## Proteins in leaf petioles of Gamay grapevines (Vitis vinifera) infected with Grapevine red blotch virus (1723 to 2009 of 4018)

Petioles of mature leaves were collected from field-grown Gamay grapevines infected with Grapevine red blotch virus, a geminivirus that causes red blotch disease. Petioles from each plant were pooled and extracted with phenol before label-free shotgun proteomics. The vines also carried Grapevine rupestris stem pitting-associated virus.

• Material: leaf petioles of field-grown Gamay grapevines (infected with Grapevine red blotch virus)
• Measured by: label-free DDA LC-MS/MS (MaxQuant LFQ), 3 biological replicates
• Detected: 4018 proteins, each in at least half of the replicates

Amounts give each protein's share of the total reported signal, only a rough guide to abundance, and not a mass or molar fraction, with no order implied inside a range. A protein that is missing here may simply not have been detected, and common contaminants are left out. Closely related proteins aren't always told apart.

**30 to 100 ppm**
gene_name,accession,protein_name,organism
ACO1,Q84X67,1-aminocyclopropane-1-carboxylic acid oxidase 1,Vitis vinifera
B2ZP02,B2ZP02,"Beta-1,3-glucanase",Vitis vinifera
CHIT1B,P51613,Basic endochitinase,Vitis vinifera
CHS3,Q8W3P6,Chalcone synthase,Vitis vinifera
clpP,Q0ZIZ4,ATP-dependent Clp protease proteolytic subunit,Vitis vinifera
HIR,Q6YCG8,Putative hypersensitive-induced response protein,Vitis vinifera
INT2,D7TKB0,Putative inositol transporter,Vitis vinifera
ORF5-GRSPV,Q2HY91,28 kDa coat protein,Grapevine rupestris stem pitting-associated virus
rpl2-A,Q0ZIX7,Large ribosomal subunit protein uL2cz/uL2cy,Vitis vinifera
rps3,Q0ZIY0,Small ribosomal subunit protein uS3c,Vitis vinifera
rps7-A,Q0ZIV9,Small ribosomal subunit protein uS7cz/uS7cy,Vitis vinifera
Tl1,Q9M4G6,Putative thaumatin-like protein,Vitis vinifera
VITISV_000013,A5C0E0,WEB family protein,Vitis vinifera
VITISV_000871,A5BXR2,Acyl-coenzyme A oxidase,Vitis vinifera
VITISV_002311,A5AVM0,Mannosylglycoprotein endo-beta-mannosidase,Vitis vinifera
VITISV_002662,A5AQI6,DNA/RNA-binding protein Alba-like domain-containing protein,Vitis vinifera
VITISV_002784,A5B4X2,Enoyl reductase (ER) domain-containing protein,Vitis vinifera
VITISV_003251,Q94B16,Pectinesterase,Vitis vinifera
VITISV_005100,A5AQD5,PDZ domain-containing protein,Vitis vinifera
VITISV_005451,A5AG54,glutathione transferase,Vitis vinifera
VITISV_005973,A5BLG4,phosphomevalonate kinase,Vitis vinifera
VITISV_006813,A5B483,Clp R domain-containing protein,Vitis vinifera
VITISV_007561,A5AW68,65-kDa microtubule-associated protein 1,Vitis vinifera
VITISV_012016,A5AMS1,Uncharacterized protein,Vitis vinifera
VITISV_012675,A5AXM5,Gamma-interferon-inducible lysosomal thiol reductase,Vitis vinifera
VITISV_014339,A5C3V4,Uncoupling protein,Vitis vinifera
VITISV_016426,A5BNC5,Acetylornithine deacetylase,Vitis vinifera
VITISV_018472,A5BBH9,Secretory carrier-associated membrane protein,Vitis vinifera
VITISV_018684,A5C7Y0,Gnk2-homologous domain-containing protein,Vitis vinifera
VITISV_020260,A5C6A1,Uncharacterized protein,Vitis vinifera
VITISV_025978,A5BUX9,Endoglucanase,Vitis vinifera
VITISV_026189,A5AFH8,Barwin domain-containing protein,Vitis vinifera
VITISV_027896,A5ALY9,Plasma membrane ATPase,Vitis vinifera
VITISV_029074,A5AY89,Galactokinase N-terminal domain-containing protein,Vitis vinifera
VITISV_030086,A5ANI1,Pectinesterase inhibitor domain-containing protein,Vitis vinifera
VITISV_031264,A5BY79,Reverse transcriptase domain-containing protein,Vitis vinifera
VITISV_032053,A5B5J0,YTH domain-containing family protein,Vitis vinifera
VITISV_034578,A5BHU9,t-SNARE coiled-coil homology domain-containing protein,Vitis vinifera
VITISV_034639,A5C4X8,P-type Ca(2+) transporter,Vitis vinifera
VITISV_035472,P43311,"Polyphenol oxidase, chloroplastic",Vitis vinifera
VITISV_035943,A5BS04,Peroxidase,Vitis vinifera
VITISV_036229,A5AN90,Serine aminopeptidase S33 domain-containing protein,Vitis vinifera
VITISV_037750,A5BJT6,non-specific serine/threonine protein kinase,Vitis vinifera
VITISV_038784,A5CAM0,"Photosystem I reaction center subunit psaK, chloroplastic",Vitis vinifera
VITISV_038955,A5AHG5,dihydropyrimidine dehydrogenase (NADP(+)),Vitis vinifera
VITISV_039450,A5BW05,UspA domain-containing protein,Vitis vinifera
VITISV_040172,A5ATJ9,DUF7705 domain-containing protein,Vitis vinifera
VITISV_043709,A5BNJ1,non-specific serine/threonine protein kinase,Vitis vinifera
VITISV_043885,A5BKQ7,protein-disulfide reductase,Vitis vinifera
VIT_00s0207g00250,A5BVF7,Synechocystis YCF37,Vitis vinifera
VIT_00s0220g00130,A5AHT6,Enoyl reductase (ER) domain-containing protein,Vitis vinifera
VIT_00s0225g00220,D7SYS4,MHD domain-containing protein,Vitis vinifera
VIT_00s0227g00190,F6HCR4,HotDog ACOT-type domain-containing protein,Vitis vinifera
VIT_00s0283g00060,F6HWL4,"Succinate dehydrogenase assembly factor 2, mitochondrial",Vitis vinifera
VIT_00s0349g00060,E0CU57,HTH La-type RNA-binding domain-containing protein,Vitis vinifera
VIT_00s0454g00010,F6I2C8,Subtilisin-like protease SBT5.3,Vitis vinifera
VIT_00s0510g00050,D7T5Q6,Peptidase A1 domain-containing protein,Vitis vinifera
VIT_00s0515g00010,F6HRV9,Phospholipase/carboxylesterase/thioesterase domain-containing protein,Vitis vinifera
VIT_00s0612g00020,E0CNP5,Mitochondrial pyruvate carrier,Vitis vinifera
VIT_00s0616g00020,D7U6T6,"50S ribosomal protein L19, chloroplastic",Vitis vinifera
VIT_00s2349g00010,A5C3N2,Mitochondrial uncoupling protein 5,Vitis vinifera
VIT_01s0010g01840,D7TAG7,GEM-like protein 5,Vitis vinifera
VIT_01s0011g00620,F6HF87,14-3-3 domain-containing protein,Vitis vinifera
VIT_01s0011g02000,D7T9I3,Carboxypeptidase,Vitis vinifera
VIT_01s0011g02820,F6HF25,Protein decapping 5,Vitis vinifera
VIT_01s0011g04140,A5AD05,PB1 domain-containing protein,Vitis vinifera
VIT_01s0011g04520,F6HFK7,BRO1 domain-containing protein,Vitis vinifera
VIT_01s0011g05330,D7T8P7,ENTH domain-containing protein,Vitis vinifera
VIT_01s0011g05960,A5AY88,"alpha,alpha-trehalose-phosphate synthase (UDP-forming)",Vitis vinifera
VIT_01s0011g06020,D7T8I5,Small nuclear ribonucleoprotein Sm D2,Vitis vinifera
VIT_01s0011g06540,D7T8E1,Transmembrane 9 superfamily member,Vitis vinifera
VIT_01s0026g01000,D7TNJ6,DExH-box ATP-dependent RNA helicase DExH15 chloroplastic,Vitis vinifera
VIT_01s0026g01470,F6HPG1,Glycine-rich protein,Vitis vinifera
VIT_01s0026g01970,F6HPE0,RRM domain-containing protein,Vitis vinifera
VIT_01s0127g00060,D7TDL2,"alpha-glucan, water dikinase",Vitis vinifera
VIT_01s0127g00270,D7TDJ2,Signal recognition particle receptor subunit beta,Vitis vinifera
VIT_01s0127g00560,F6HHU9,protein-disulfide reductase,Vitis vinifera
VIT_01s0137g00240,D7SMF7,Pectate lyase,Vitis vinifera
VIT_01s0137g00690,F6GVM2,Eukaryotic translation initiation factor 4B2,Vitis vinifera
VIT_01s0146g00070,D7U5Y1,Ketoreductase domain-containing protein,Vitis vinifera
VIT_02s0012g02050,F6HT52,Plastid lipid-associated protein/fibrillin conserved domain-containing protein,Vitis vinifera
VIT_02s0012g02780,D7TTM4,Cytochrome b5 heme-binding domain-containing protein,Vitis vinifera
VIT_02s0025g01580,A5BGY1,UDP-glucose 4-epimerase,Vitis vinifera
VIT_02s0025g03150,F6HUA4,Nucleoporin autopeptidase,Vitis vinifera
VIT_02s0025g03210,D7TVW8,Transmembrane protein 120-like,Vitis vinifera
VIT_02s0025g03620,D7TW06,glutathione transferase,Vitis vinifera
VIT_02s0025g04580,D7TW88,3-hydroxy-3-methylglutaryl coenzyme A synthase,Vitis vinifera
VIT_02s0025g05130,F6HUL3,AT-hook motif nuclear-localized protein,Vitis vinifera
VIT_02s0033g00930,D7U3W8,"Single-stranded DNA-binding protein, mitochondrial",Vitis vinifera
VIT_02s0033g01150,D7U3Y5,Lunapark zinc ribbon domain-containing protein,Vitis vinifera
VIT_03s0038g00750,D7U5G4,Ubiquitin fusion degradation protein 1-like,Vitis vinifera
VIT_03s0038g03210,D7U4X7,LysM domain-containing protein,Vitis vinifera
VIT_03s0038g03220,F6I0V8,LysM domain-containing protein,Vitis vinifera
VIT_03s0038g04620,D7U4K0,NmrA-like domain-containing protein,Vitis vinifera
VIT_03s0063g00050,A5BR79,Glycosyltransferase,Vitis vinifera
VIT_03s0063g00860,F6HQE0,Carboxypeptidase,Vitis vinifera
VIT_03s0091g00970,D7SXP2,ADP-ribosylation factor-like protein 8a,Vitis vinifera
VIT_03s0180g00090,F6I5Y7,Uncharacterized protein,Vitis vinifera
VIT_03s0180g00280,F6I5X7,Glycosyltransferase,Vitis vinifera
VIT_04s0008g00760,D7STL9,PITH domain-containing protein,Vitis vinifera
VIT_04s0008g01690,F6H3R7,Nitrilase/cyanide hydratase and apolipoprotein N-acyltransferase family protein,Vitis vinifera
VIT_04s0008g02320,A5AHP0,Coatomer subunit beta,Vitis vinifera
VIT_04s0023g00730,D7SPN2,Peptidase A1 domain-containing protein,Vitis vinifera
VIT_04s0023g00740,D7SPN1,Thioredoxin domain-containing protein,Vitis vinifera
VIT_05s0020g01180,D7T6C5,AAA+ ATPase domain-containing protein,Vitis vinifera
VIT_05s0029g00420,F6GWE5,UDP-glucuronate 4-epimerase,Vitis vinifera
VIT_05s0029g00680,F6GWD3,beta-galactosidase,Vitis vinifera
VIT_05s0029g01090,F6GWJ7,"Probable glucan 1,3-alpha-glucosidase",Vitis vinifera
VIT_05s0062g01190,D7U9N6,Pirin-like protein,Vitis vinifera
VIT_05s0062g01430,D7U9Q6,"glucan endo-1,3-beta-D-glucosidase",Vitis vinifera
VIT_05s0077g02140,F6H6Y0,Uncharacterized protein,Vitis vinifera
VIT_05s0094g00150,D7T2B3,"Membrane-associated 30 kDa protein, chloroplastic",Vitis vinifera
VIT_05s0094g00900,F6HAX6,Mitogen-activated protein kinase,Vitis vinifera
VIT_05s0094g01490,D7T2N4,"6,7-dimethyl-8-ribityllumazine synthase",Vitis vinifera
VIT_05s0102g00730,D7U1S5,Protein YIF1B,Vitis vinifera
VIT_05s0102g01120,F6HYW7,BZIP domain-containing protein,Vitis vinifera
VIT_05s0124g00400,F6I3S6,2-isopropylmalate synthase,Vitis vinifera
VIT_06s0004g00830,A5AT05,Serine/threonine-protein phosphatase,Vitis vinifera
VIT_06s0004g02840,F6GU07,60S ribosomal protein L12,Vitis vinifera
VIT_06s0004g04200,D7SKK6,Ras-related protein RABE1c,Vitis vinifera
VIT_06s0004g04250,F6GV39,Histone H2B,Vitis vinifera
VIT_06s0004g05430,D7SK85,"Tropinone reductase-like, chloroplastic",Vitis vinifera
VIT_06s0004g05770,F6GUW1,SHSP domain-containing protein,Vitis vinifera
VIT_06s0004g06170,F6GUT9,Thylakoid soluble phosphoprotein TSP9,Vitis vinifera
VIT_06s0004g06340,D7SK01,NAD(P)H dehydrogenase (quinone),Vitis vinifera
VIT_06s0004g06390,F6GUS8,Glycosyltransferase,Vitis vinifera
VIT_06s0004g06640,F6GUR4,pyridoxal 5'-phosphate synthase (glutamine hydrolyzing),Vitis vinifera
VIT_06s0004g08180,F6GU78,Eukaryotic translation initiation factor 2 subunit beta,Vitis vinifera
VIT_06s0009g01320,F6HA36,L-ascorbate oxidase,Vitis vinifera
VIT_06s0061g00540,F6GW93,Vacuolar protein sorting-associated protein 24-like 1,Vitis vinifera
VIT_06s0061g01040,D7SN77,Protein argonaute 5,Vitis vinifera
VIT_06s0061g01530,D7SN33,acid phosphatase,Vitis vinifera
VIT_06s0080g00680,D7TCS8,Uncharacterized protein,Vitis vinifera
VIT_07s0005g00650,D7U2B0,RRM domain-containing protein,Vitis vinifera
VIT_07s0005g00770,D7U2C1,"Putative GTP diphosphokinase RSH1, chloroplastic",Vitis vinifera
VIT_07s0005g01400,F6HZ96,Uncharacterized protein,Vitis vinifera
VIT_07s0005g01650,D7U2J9,Nodal modulator 1,Vitis vinifera
VIT_07s0005g02440,F6HZF1,Pectin acetylesterase,Vitis vinifera
VIT_07s0005g04130,D7U356,Acid phosphatase 1,Vitis vinifera
VIT_07s0005g05850,D7U3G3,Uncharacterized protein,Vitis vinifera
VIT_07s0031g00330,D7SVV0,PI-PLC X domain-containing protein,Vitis vinifera
VIT_07s0031g00490,D7SVW5,PI-PLC X domain-containing protein,Vitis vinifera
VIT_07s0031g03150,F6H4I9,Enoyl reductase (ER) domain-containing protein,Vitis vinifera
VIT_07s0104g00180,F6HQ75,Peptidase A1 domain-containing protein,Vitis vinifera
VIT_07s0129g00310,D7TT87,Formamidase,Vitis vinifera
VIT_07s0129g00360,F6HSU5,Peroxidase,Vitis vinifera
VIT_07s0129g00490,F6HSV1,Subtilisin-like protease SBT1.7,Vitis vinifera
VIT_07s0130g00480,F6HGK6,"Protein fatty acid export 2, chloroplastic",Vitis vinifera
VIT_07s0151g00900,D7TDY2,40S ribosomal protein S24,Vitis vinifera
VIT_08s0007g01030,F6HL42,NADP-dependent oxidoreductase domain-containing protein,Vitis vinifera
VIT_08s0007g01100,F6HL38,uracil phosphoribosyltransferase,Vitis vinifera
VIT_08s0007g01660,F6HKX8,Protein SSUH2-like,Vitis vinifera
VIT_08s0007g02620,D7TH43,40S ribosomal protein S17,Vitis vinifera
VIT_08s0007g02900,D7TJA9,Peptidyl-prolyl cis-trans isomerase,Vitis vinifera
VIT_08s0007g03020,D7TJ97,40S ribosomal protein S14,Vitis vinifera
VIT_08s0007g04800,D7TIT5,Carbonic anhydrase,Vitis vinifera
VIT_08s0007g07260,D7TI76,Tubulin alpha chain,Vitis vinifera
VIT_08s0007g07660,F6HLA1,Ricin B-like lectin EULS3,Vitis vinifera
VIT_08s0007g08110,D7TI02,1-acylglycerol-3-phosphate O-acyltransferase,Vitis vinifera
VIT_08s0032g00910,F6I3P9,FAS1 domain-containing protein,Vitis vinifera
VIT_08s0040g00470,A5B473,Calmodulin,Vitis vinifera
VIT_08s0040g00780,F6HQQ2,Cytochrome P450 98A2,Vitis vinifera
VIT_08s0040g01130,D7TQS5,Carboxypeptidase,Vitis vinifera
VIT_08s0040g01970,F6HR17,FAS1 domain-containing protein,Vitis vinifera
VIT_08s0040g02470,D7TQG4,inorganic diphosphatase,Vitis vinifera
VIT_08s0040g03130,D7TQA7,Type II peroxiredoxin 2,Vitis vinifera
VIT_08s0058g00930,F6GXY9,alanine--glyoxylate transaminase,Vitis vinifera
VIT_08s0058g00980,F6GXY7,Peroxidase,Vitis vinifera
VIT_08s0105g00590,D7SY30,"Chlorophyll synthase, chloroplastic",Vitis vinifera
VIT_09s0002g00810,D7TZN7,(S)-2-hydroxy-acid oxidase,Vitis vinifera
VIT_09s0002g02090,D7TZZ5,Protein STU1,Vitis vinifera
VIT_09s0002g02230,A5B4B6,NDR1/HIN1-like protein 13,Vitis vinifera
VIT_09s0002g02240,F6HY21,"Chaperonin CPN60-like 2, mitochondrial",Vitis vinifera
VIT_09s0002g03140,A5BE55,GDSL esterase/lipase APG,Vitis vinifera
VIT_09s0002g06100,F6HX95,MPN domain-containing protein,Vitis vinifera
VIT_09s0018g01780,D7T439,ACT domain-containing protein ACR,Vitis vinifera
VIT_09s0018g01930,F6HBU5,"ATP synthase subunit epsilon, mitochondrial",Vitis vinifera
VIT_10s0003g00010,F6HM24,S5 DRBM domain-containing protein,Vitis vinifera
VIT_10s0003g00890,F6HM73,Mg-protoporphyrin IX chelatase,Vitis vinifera
VIT_10s0003g01100,F6HM87,Senescence-specific cysteine protease SAG39,Vitis vinifera
VIT_10s0003g02120,D7TJU3,GDSL esterase/lipase,Vitis vinifera
VIT_10s0003g03130,A5AZG2,60S ribosomal protein L18a,Vitis vinifera
VIT_10s0003g03380,D7TK57,Tetratricopeptide repeat protein,Vitis vinifera
VIT_10s0003g05630,D7TKQ8,Coatomer subunit epsilon,Vitis vinifera
VIT_10s0042g00170,F6HIN5,TCP domain-containing protein,Vitis vinifera
VIT_10s0071g00860,F6HVY7,Leucine-rich repeat-containing N-terminal plant-type domain-containing protein,Vitis vinifera
VIT_10s0116g00300,E0CVK3,NDR1/HIN1-like protein 26,Vitis vinifera
VIT_10s0116g00940,E0CVN9,Calcium permeable stress-gated cation channel 1,Vitis vinifera
VIT_10s0116g01640,F6H7K8,"glucan endo-1,3-beta-D-glucosidase",Vitis vinifera
VIT_10s0116g01780,A5AGY5,Peroxidase,Vitis vinifera
VIT_10s0405g00030,E0CNP0,Inositol-1-monophosphatase,Vitis vinifera
VIT_11s0016g00780,D7TCC5,DUF985 domain-containing protein,Vitis vinifera
VIT_11s0016g01770,D7TCL2,mitogen-activated protein kinase kinase,Vitis vinifera
VIT_11s0016g03290,F6HGL7,SKI-interacting protein SKIP SNW domain-containing protein,Vitis vinifera
VIT_11s0016g04570,D7TBU9,Putative inactive receptor kinase,Vitis vinifera
VIT_11s0016g05300,D7TC13,heme oxygenase (biliverdin-producing),Vitis vinifera
VIT_11s0037g00520,D7U1D4,Translation initiation factor IF-3,Vitis vinifera
VIT_11s0037g00800,D7U1G2,Carboxypeptidase,Vitis vinifera
VIT_11s0052g00660,D7SQC7,Glucose-6-phosphate 1-epimerase,Vitis vinifera
VIT_11s0052g01380,D7SQ62,Calmodulin-binding protein 60 B,Vitis vinifera
VIT_11s0118g00240,F6HCG3,Purple acid phosphatase,Vitis vinifera
VIT_11s0118g00420,F6HCH3,Heparanase-like protein 3,Vitis vinifera
VIT_11s0118g00500,F6HCH7,Protein OS-9 homolog,Vitis vinifera
VIT_11s0118g00590,D7T4Z4,Transmembrane protein,Vitis vinifera
VIT_11s0149g00280,D7T541,GH18 domain-containing protein,Vitis vinifera
VIT_11s0206g00110,D7SSP2,Lysosomal Pro-X carboxypeptidase,Vitis vinifera
VIT_12s0028g03180,F6H5G4,Single-stranded DNA binding protein Ssb-like OB fold domain-containing protein,Vitis vinifera
VIT_12s0028g03800,E0CTD1,GPI-anchored protein LLG1-like domain-containing protein,Vitis vinifera
VIT_12s0034g00080,F6H995,Glycosyltransferase,Vitis vinifera
VIT_12s0034g01210,F6H913,Plastid lipid-associated protein/fibrillin conserved domain-containing protein,Vitis vinifera
VIT_12s0034g01230,D7T029,Thaumatin-like protein,Vitis vinifera
VIT_12s0034g01760,A5BJR0,Maternal effect embryo arrest 9,Vitis vinifera
VIT_12s0034g02230,F6H932,UDP-glucose:glycoprotein glucosyltransferase,Vitis vinifera
VIT_12s0035g00240,F6HK80,MORF/ORRM1/DAG-like MORF domain-containing protein,Vitis vinifera
VIT_12s0055g01100,D7STF0,3-hydroxyacyl-[acyl-carrier-protein] dehydratase,Vitis vinifera
VIT_12s0057g00480,F6HHL2,RRM domain-containing protein,Vitis vinifera
VIT_12s0057g00940,F6HHP3,Glucose-6-phosphate 1-dehydrogenase,Vitis vinifera
VIT_12s0057g01530,F6HHR4,Transmembrane 9 superfamily member,Vitis vinifera
VIT_12s0059g01590,D7TEG1,GDSL esterase/lipase,Vitis vinifera
VIT_12s0059g02250,D7TEL8,Large ribosomal subunit protein uL6c,Vitis vinifera
VIT_12s0142g00420,F6HRB8,HMA domain-containing protein,Vitis vinifera
VIT_12s0178g00200,F6HJM9,Actin-101,Vitis vinifera
VIT_13s0019g00860,A5BIM9,"15.7 kDa heat shock protein, peroxisomal",Vitis vinifera
VIT_13s0019g00910,D7TLV6,E2 ubiquitin-conjugating enzyme,Vitis vinifera
VIT_13s0019g01260,A5BAZ7,3-oxo-5-alpha-steroid 4-dehydrogenase C-terminal domain-containing protein,Vitis vinifera
VIT_13s0019g01660,D7SQ18,Uncharacterized protein,Vitis vinifera
VIT_13s0019g02360,F6HNT7,Delta-1-pyrroline-5-carboxylate synthase,Vitis vinifera
VIT_13s0019g02650,F6HNR9,NHP2-like protein 1,Vitis vinifera
VIT_13s0019g03680,D7TME6,Ureidoglycolate hydrolase,Vitis vinifera
VIT_13s0019g04080,A5AE58,Protein transport protein Sec61 subunit beta,Vitis vinifera
VIT_13s0019g04140,A5AE63,"Chlorophyll a-b binding protein, chloroplastic",Vitis vinifera
VIT_13s0019g04680,A5BW15,Ras-related protein RABF1,Vitis vinifera
VIT_13s0064g00670,A5C2N1,"Photosystem II 5 kDa protein, chloroplastic",Vitis vinifera
VIT_13s0067g01820,D7T4J6,40S ribosomal protein S4,Vitis vinifera
VIT_13s0101g00410,D7TNZ0,Vesicle-associated membrane protein 727,Vitis vinifera
VIT_13s0158g00080,F6HHW8,Carboxypeptidase,Vitis vinifera
VIT_14s0060g01290,D7UA21,Calreticulin,Vitis vinifera
VIT_14s0068g01640,F6H461,60S ribosomal protein L7a,Vitis vinifera
VIT_14s0081g00500,F6HVJ1,H15 domain-containing protein,Vitis vinifera
VIT_14s0128g00100,F6HYX7,FAM86 N-terminal domain-containing protein,Vitis vinifera
VIT_14s0171g00330,D7UBF7,Cytochrome c domain-containing protein,Vitis vinifera
VIT_15s0021g02480,D7SLS3,Ribosomal protein L15,Vitis vinifera
VIT_15s0046g02040,D7UCF7,CAAX prenyl protease,Vitis vinifera
VIT_15s0046g02320,D7UCC9,LDLR chaperone MESD,Vitis vinifera
VIT_15s0046g02550,A5C4W0,Gibberellin 20-oxidase-like protein,Vitis vinifera
VIT_15s0048g00220,D7U7Y2,MSP domain-containing protein,Vitis vinifera
VIT_15s0048g00870,D7U7S8,AT-hook motif nuclear-localized protein,Vitis vinifera
VIT_15s0048g02230,F6I308,Calcineurin-like phosphoesterase domain-containing protein,Vitis vinifera
VIT_16s0022g00680,D7T293,Monocopper oxidase-like protein SKS1,Vitis vinifera
VIT_16s0022g01430,F6HAM7,Protein EXORDIUM-like 3,Vitis vinifera
VIT_16s0039g01650,F6HEE0,"WEB family protein, chloroplastic",Vitis vinifera
VIT_16s0098g00940,F6H768,Sigma 54 modulation/S30EA ribosomal protein C-terminal domain-containing protein,Vitis vinifera
VIT_16s0098g01630,E0CV68,Importin N-terminal domain-containing protein,Vitis vinifera
VIT_17s0000g00280,F6GT42,Uncharacterized protein,Vitis vinifera
VIT_17s0000g02320,D7SJB8,Prostaglandin E synthase 2,Vitis vinifera
VIT_17s0000g02670,D7SJ83,Uncharacterized protein,Vitis vinifera
VIT_17s0000g03570,D7SJ02,Small nuclear ribonucleoprotein E,Vitis vinifera
VIT_17s0000g04890,D7SIN9,D-aminoacyl-tRNA deacylase,Vitis vinifera
VIT_17s0000g05800,D7SIE8,Aldehyde dehydrogenase domain-containing protein,Vitis vinifera
VIT_17s0000g05860,F6GT97,ABC transporter domain-containing protein,Vitis vinifera
VIT_17s0000g06580,F6GT59,Vesicle transport v-SNARE N-terminal domain-containing protein,Vitis vinifera
VIT_17s0000g08870,F6GSL1,Neprosin PEP catalytic domain-containing protein,Vitis vinifera
VIT_17s0000g08890,D7SHM5,Cell division cycle protein 48-like,Vitis vinifera
VIT_17s0000g09870,F6GTM6,MI domain-containing protein,Vitis vinifera
VIT_18s0001g01140,E0CQY1,Peroxidase,Vitis vinifera
VIT_18s0001g01640,E0CR04,UTP-monosaccharide-1-phosphate uridylyltransferase,Vitis vinifera
VIT_18s0001g02770,E0CR66,Esterase,Vitis vinifera
VIT_18s0001g03080,F6H0S4,LysM domain-containing protein,Vitis vinifera
VIT_18s0001g05030,E0CRH7,Uncharacterized protein,Vitis vinifera
VIT_18s0001g07280,F6H116,Glucose-6-phosphate isomerase,Vitis vinifera
VIT_18s0001g07870,F6GZJ8,GCK domain-containing protein,Vitis vinifera
VIT_18s0001g09420,F6GZN9,PRISE-like Rossmann-fold domain-containing protein,Vitis vinifera
VIT_18s0001g10330,F6H1C2,Subtilisin-like protease SBT1.9,Vitis vinifera
VIT_18s0001g10560,F6GZZ5,Protein WEAK CHLOROPLAST MOVEMENT UNDER BLUE LIGHT 1,Vitis vinifera
VIT_18s0001g12830,E0CQG0,"mannan endo-1,4-beta-mannosidase",Vitis vinifera
VIT_18s0001g13360,F6GZP9,WAT1-related protein,Vitis vinifera
VIT_18s0001g13630,A5ANS5,V-type proton ATPase proteolipid subunit,Vitis vinifera
VIT_18s0001g14750,F6GZS4,FYVE-type domain-containing protein,Vitis vinifera
VIT_18s0089g00350,D7SN01,dynamin GTPase,Vitis vinifera
VIT_19s0014g01820,F6H1Y9,Ras-related protein RABA1f,Vitis vinifera
VIT_19s0014g03160,E0CSP0,NADPH-protochlorophyllide oxidoreductase,Vitis vinifera
VIT_19s0015g00690,D7UAI8,RIN4 pathogenic type III effector avirulence factor Avr cleavage site domain-containing protein,Vitis vinifera
VIT_19s0015g01720,D7UAT6,Fructose-bisphosphate aldolase,Vitis vinifera
VIT_19s0090g01660,F6HEM8,RRM domain-containing protein,Vitis vinifera
VIT_19s0090g01820,F6HER9,"DUF21 domain-containing protein, chloroplastic",Vitis vinifera
VIT_19s0177g00310,F6H9B6,Tryptophan synthase,Vitis vinifera
vpp2,Q84L25,Vacuolar pyrophosphatase,Vitis vinifera